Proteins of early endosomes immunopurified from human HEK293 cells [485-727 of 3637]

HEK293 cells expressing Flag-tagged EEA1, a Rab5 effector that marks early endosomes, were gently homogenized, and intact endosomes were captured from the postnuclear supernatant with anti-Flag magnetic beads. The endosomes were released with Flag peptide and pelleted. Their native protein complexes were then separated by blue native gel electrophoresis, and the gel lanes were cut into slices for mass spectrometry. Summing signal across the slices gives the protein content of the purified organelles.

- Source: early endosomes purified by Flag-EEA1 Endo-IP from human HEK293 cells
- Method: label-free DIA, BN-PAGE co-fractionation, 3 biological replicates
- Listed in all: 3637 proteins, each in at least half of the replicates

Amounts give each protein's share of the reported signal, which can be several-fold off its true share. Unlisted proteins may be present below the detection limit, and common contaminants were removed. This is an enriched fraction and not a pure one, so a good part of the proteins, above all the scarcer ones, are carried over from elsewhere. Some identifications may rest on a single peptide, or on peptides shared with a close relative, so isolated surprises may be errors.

Rank	Gene	Share (%)	Annotated in
485	GLG1	0.031	Golgi and cytoplasm
486	VDAC1	0.031	mitochondrion and cell membrane
487	GNAQ	0.031	cell membrane and Golgi
488	LEPR	0.031	cell membrane and basolateral cell membrane
489	CSNK1G2	0.031	cytoplasm and cell cortex
490	CD83	0.031	membrane
491	GOLGA7	0.031	Golgi
492	EPHA2	0.031	cell membrane and cell projection
493	CYP1A1	0.031	endoplasmic reticulum and mitochondrion
494	EFNB1	0.031	cell membrane and membrane raft
495	SNX29	0.031	
496	MGRN1	0.03	early endosome and cytoplasm
497	MANBA	0.03	lysosome
498	IFNGR1	0.03	cell membrane
499	RBM5/RBM10	0.03	nucleus
500	RRAS2	0.03	cell membrane and Golgi
501	PRDX2	0.03	cytoplasm
502	ANO6	0.03	cell membrane
503	PAAT	0.03	cytoplasm and mitochondrion
504	TOLLIP	0.03	cytoplasm and endosome
505	FEN1	0.03	nucleus and nucleolus
506	VPS11	0.03	endosome and late endosome membrane
507	CD276	0.03	membrane
508	PPIA	0.03	cytoplasm and secreted
509	LRP10	0.03	membrane and coated pit
510	B4GAT1	0.03	Golgi
511	NID2	0.03	secreted and extracellular space
512	CTSL	0.029	lysosome and apical cell membrane
513	GINM1	0.029	membrane
514	P2RX4	0.029	cell membrane and lysosome
515	RAC3	0.029	cytoplasm and endomembrane system
516	SLC29A2	0.029	apical cell membrane and basolateral cell membrane
517	EGFR	0.029	cell membrane and endoplasmic reticulum
518	EPHA3	0.029	cell membrane and secreted
519	ITGA2	0.029	membrane
520	CLN3	0.029	lysosome and late endosome
521	CMTM6	0.029	cell membrane and early endosome membrane
522	TSPAN6	0.029	membrane
523	KRT7	0.029	cytoplasm
524	OR2L3	0.029	cell membrane
525	CS	0.029	mitochondrion
526	HERC2	0.028	cytoplasm and cytoskeleton
527	GPRC5A	0.028	cell membrane and cytoplasmic vesicle membrane
528	SLC46A1	0.028	cell membrane and apical cell membrane
529	ATP7A	0.028	Golgi and cell membrane
530	LMAN2	0.028	endoplasmic reticulum and Golgi
531	TMEM87A	0.028	cell membrane and Golgi
532	RHOA	0.028	cell membrane and cytoplasm
533	CD320	0.028	cell membrane
534	BCAM	0.028	cell membrane
535	IGSF3	0.027	membrane
536	COL4A3	0.027	secreted and extracellular space
537	WDR77	0.027	nucleus and cytoplasm
538	NEO1	0.027	cell membrane
539	TENM3	0.027	cell membrane and cell projection
540	GUSB	0.027	lysosome
541	ATP6V0A4	0.027	
542	ROR1	0.027	membrane and cell projection
543	CD58	0.027	cell membrane
544	RRAGC	0.027	cytoplasm and nucleus
545	CLCN6	0.027	late endosome membrane
546	TMEM184B	0.027	membrane
547	TMEM98	0.027	cell membrane and secreted
548	COX4I1	0.027	mitochondrion
549	SLC12A5/SLC12A6/SLC12A4	0.026	cell membrane and cell projection
550	BCAP31	0.026	endoplasmic reticulum
551	H3C1/H3-4/H3-7/…	0.026	nucleus and chromosome
552	RHOC/RHOA	0.026	cell membrane and cleavage furrow
553	NDRG3	0.026	
554	RAP2C	0.026	cytoplasm and recycling endosome membrane
555	SLC39A8	0.026	cell membrane and lysosome
556	ARID3B	0.026	nucleus
557	CD99L2	0.026	cell membrane and cell junction
558	COL1A1	0.026	secreted and extracellular space
559	RAB33B	0.026	Golgi and preautophagosomal structure membrane
560	REEP5	0.026	endoplasmic reticulum and sarcoplasmic reticulum membrane
561	ABHD17A	0.026	cell membrane and endosome membrane
562	RHOT2	0.025	mitochondrion
563	MEAK7	0.025	membrane and cytoplasm
564	BORCS8	0.025	lysosome
565	LGMN	0.025	lysosome
566	GLIPR2	0.025	Golgi
567	CDK1/CDK4/CDK2/…	0.025	nucleus and cytoplasm
568	CCNY	0.025	cell membrane and nucleus
569	CST3	0.025	secreted
570	CDC42BPA	0.025	cytoplasm and cell projection
571	MYH10	0.025	cell projection and lamellipodium
572	RAB4B	0.025	cell membrane and early endosome membrane
573	SLC37A3	0.024	endoplasmic reticulum and lysosome
574	PSENEN	0.024	endoplasmic reticulum and Golgi
575	YWHAQ/SFN/YWHAG/…	0.024	cytoplasm
576	GPC4/GPC6	0.024	cell membrane and secreted
577	TMEM268	0.024	cell membrane
578	AP1M1	0.024	Golgi and cytoplasmic vesicle
579	LMTK2	0.024	membrane
580	PPIB	0.024	virion and endoplasmic reticulum
581	DNAH5	0.024	cytoplasm and cytoskeleton
582	PRNP	0.024	cell membrane and Golgi
583	ALDOA	0.024	cytoplasm and myofibril
584	GPC3	0.024	cell membrane
585	RTN3	0.024	endoplasmic reticulum and Golgi
586	COL2A1	0.024	secreted and extracellular space
587	RPS16	0.024	cytoplasm and nucleus
588	PACSIN3	0.023	cytoplasm and cell membrane
589	GPC1	0.023	cell membrane and endosome
590	YWHAE	0.023	nucleus and cytoplasm
591	CYB561A3	0.023	late endosome membrane and lysosome
592	KXD1	0.023	lysosome
593	LRRC8C	0.023	cell membrane and endoplasmic reticulum
594	LSS	0.023	endoplasmic reticulum
595	WDR48	0.023	nucleus and cytoplasm
596	RPS5	0.023	cytoplasm and nucleus
597	GNA11	0.023	cell membrane and cytoplasm
598	DENND4A	0.023	nucleus
599	BLOC1S1	0.023	mitochondrion and cytoplasm
600	RPS19	0.023	cytoplasm and nucleus
601	SFN	0.023	cytoplasm and nucleus
602	ABCC5	0.023	basolateral cell membrane and Golgi
603	GNG12	0.023	cell membrane
604	MARCKS	0.023	cell membrane and cytoplasm
605	SLC24A4	0.023	cell membrane and cytoplasm
606	DEF8	0.023	
607	VPS16	0.022	late endosome membrane and lysosome
608	WDR91	0.022	early endosome membrane and late endosome membrane
609	SYNE2	0.022	nucleus and sarcoplasmic reticulum membrane
610	PLD1	0.022	cytoplasm and perinuclear region
611	VPS18	0.022	late endosome membrane and lysosome
612	TCIRG1	0.022	membrane
613	HS6ST2	0.022	membrane
614	GPC6	0.022	cell membrane and secreted
615	CANX	0.022	endoplasmic reticulum and mitochondrion
616	PDCD6IP	0.022	cytoplasm and cytosol
617	RNF149	0.022	membrane
618	PDIA6	0.021	endoplasmic reticulum and cell membrane
619	PHB2	0.021	mitochondrion and cytoplasm
620	RP2	0.021	cell membrane and cell projection
621	TAF5	0.021	nucleus
622	VLDLR	0.021	cell membrane and membrane
623	BORCS7	0.021	lysosome
624	PHB1	0.021	mitochondrion and nucleus
625	NLE1	0.021	nucleus and nucleolus
626	SLCO4A1	0.021	cell membrane
627	TSEN2	0.021	nucleus and nucleolus
628	ANXA2	0.021	secreted and extracellular space
629	TM7SF3	0.021	cell membrane
630	DRAM2	0.021	lysosome and photoreceptor inner segment
631	NRP1	0.021	secreted and mitochondrion
632	ARSA	0.021	endoplasmic reticulum and lysosome
633	ADGRL2	0.02	
634	SMCHD1	0.02	chromosome
635	TSPAN7	0.02	membrane
636	RABEP2	0.02	cytoplasm and early endosome
637	SLC38A9	0.02	lysosome and late endosome membrane
638	CLU	0.02	secreted and cytoplasm
639	PRDX1	0.02	cytoplasm and melanosome
640	SNAP23	0.02	cell membrane and synapse
641	SMPDL3A	0.02	secreted
642	PRDX4	0.02	cytoplasm and endoplasmic reticulum
643	TPCN1	0.02	lysosome and endosome membrane
644	PTH1R	0.02	cell membrane
645	ITGB5	0.02	cell membrane
646	GNA13	0.02	cell membrane and melanosome
647	STX4	0.02	cell membrane and cell projection
648	LAPTM4B	0.02	endomembrane system and late endosome membrane
649	YIPF1	0.02	Golgi and late endosome membrane
650	ABCB5/ABCB6	0.019	cell membrane
651	PTPRS	0.019	cell membrane and cell projection
652	PLXNA1	0.019	cell membrane
653	PRPF31	0.019	nucleus and cajal body
654	LANCL1	0.019	cytoplasm and cell membrane
655	SLC16A10	0.019	cell membrane and basolateral cell membrane
656	MARCKSL1	0.019	cytoplasm and cytoskeleton
657	EPS15	0.019	cytoplasm and cell membrane
658	GPR107	0.019	
659	LGALS3BP	0.019	secreted and extracellular space
660	RNF128	0.019	cytoplasm and endomembrane system
661	ARFGAP1	0.019	cytoplasm and Golgi
662	PCNX3	0.019	membrane
663	PLSCR3	0.019	mitochondrion and nucleus
664	EPHA7	0.019	cell membrane
665	GPM6A	0.019	cell membrane and cell projection
666	ABCC4	0.019	basolateral cell membrane and apical cell membrane
667	ENO3	0.019	cytoplasm
668	PKM	0.019	cytoplasm and nucleus
669	ARHGEF2	0.019	cytoplasm and cytoskeleton
670	TUBA4A	0.019	
671	STX17	0.019	endoplasmic reticulum and smooth endoplasmic reticulum membrane
672	SLC12A2	0.019	basolateral cell membrane
673	VPS33A	0.019	cytoplasmic vesicle and late endosome membrane
674	TMEM219	0.018	cell membrane
675	ETFB	0.018	mitochondrion
676	LRP6	0.018	cell membrane and endoplasmic reticulum
677	SUPT6H	0.018	nucleus
678	ATP6V0C	0.018	cytoplasmic vesicle and clathrin-coated vesicle membrane
679	SHMT2	0.018	mitochondrion and cytoplasm
680	CD55	0.018	cell membrane and secreted
681	ZFYVE21	0.018	cell junction and focal adhesion
682	LRRC8A	0.018	cell membrane and lysosome
683	SPPL2B	0.018	cell membrane and Golgi
684	CNNM3	0.018	cell membrane
685	PLA2G15	0.018	lysosome and secreted
686	TBC1D30	0.018	cell membrane
687	SDC1	0.018	membrane and secreted
688	NDFIP1	0.018	endosome membrane and Golgi
689	CEP128	0.018	cytoplasm and cytoskeleton
690	NHERF2	0.018	endomembrane system and nucleus
691	HGSNAT	0.018	lysosome
692	IL6ST	0.018	cell membrane and secreted
693	GLT8D1	0.018	membrane
694	NRCAM	0.018	cell membrane and cell projection
695	PROCR	0.017	membrane
696	GAS1	0.017	cell membrane
697	SLC43A1	0.017	cell membrane and apical cell membrane
698	TM9SF4	0.017	membrane and Golgi
699	TPRA1	0.017	membrane
700	RPS14	0.017	cytoplasm and nucleus
701	RPS25	0.017	cytoplasm
702	ROBO1	0.017	cell membrane and cell projection
703	ANPEP	0.017	cell membrane
704	PLEKHF2	0.017	early endosome membrane and endoplasmic reticulum
705	LDHA	0.017	cytoplasm
706	FAM219B	0.017	
707	SLC25A6	0.017	mitochondrion and membrane
708	NCL	0.017	nucleus and nucleolus
709	H1-4	0.017	nucleus and chromosome
710	DNM2/DNM1/DNM3	0.017	cytoplasm and cytoskeleton
711	CSE1L	0.017	cytoplasm and nucleus
712	ZDHHC2	0.017	postsynaptic density and postsynaptic recycling endosome membrane
713	SLC12A7	0.017	cell membrane
714	FAM234A	0.017	membrane
715	ADAM15	0.017	endomembrane system and cell junction
716	ANTXR2	0.017	cell membrane and endoplasmic reticulum
717	SLC39A3	0.017	cell membrane and apical cell membrane
718	FZD7	0.017	cell membrane and endosome membrane
719	PKHD1L1	0.017	membrane and cell projection
720	CADM1	0.017	cell membrane and synapse
721	ABCC10	0.017	cell membrane and basolateral cell membrane
722	SPTBN4	0.017	cytoplasm and cytoskeleton
723	SLC44A1	0.017	cell membrane and mitochondrion
724	ATP9B	0.017	Golgi
725	ULBP3/ULBP1	0.017	cell membrane
726	SLC2A8	0.016	cell membrane and cytoplasmic vesicle membrane
727	TMEM104	0.016	membrane